# PKP2 Plakophilin 2 in Sus scrofa

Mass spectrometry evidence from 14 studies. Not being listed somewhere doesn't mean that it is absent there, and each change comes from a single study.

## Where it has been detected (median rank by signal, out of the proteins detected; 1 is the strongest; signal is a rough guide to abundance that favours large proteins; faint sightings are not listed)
  heart: no. 240 of 1400 (1 study)
  pancreatic ductal organoids: no. 650 of 8300 (1 study)
  heart left ventricle: no. 380 of 2400 (2 studies, 260 to 490)
  cecum: no. 550 of 3500 (1 study)
  right ventricle: no. 730 of 5000 (1 study)
  left ventricle: no. 850 of 5000 (1 study)
  duodenum: no. 770 of 3500 (1 study)
  anterior pituitary cells: no. 1100 of 6400 (1 study)
  right atrium: no. 1000 of 5200 (1 study)
  IPEC-J2 cells: no. 720 of 2000 (1 study)
  left atrium: no. 1200 of 5200 (1 study)
  IPEC-J2 cells (Sus scrofa with Salmonella enterica): no. 740 of 2100 (1 study)
  proximal colon: no. 1000 of 3500 (1 study)
  pancreas: no. 1500 of 6500 (2 studies, 1400 to 1700)
  ileum: no. 1200 of 3300 (1 study)
  heart: no. 1000 of 2400 (1 study)
  stomach pylorus: no. 1400 of 3000 (1 study)
  distal colon: no. 1500 of 3200 (1 study)
  jejunum: no. 1600 of 3500 (1 study)
  liver: no. 2300 of 5600 (1 study)
  endometrium: no. 3400 of 5100 (1 study)

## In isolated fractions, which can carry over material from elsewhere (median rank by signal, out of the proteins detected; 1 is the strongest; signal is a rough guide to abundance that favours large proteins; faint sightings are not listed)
  heart, extracellular matrix: no. 43 of 530 (1 study)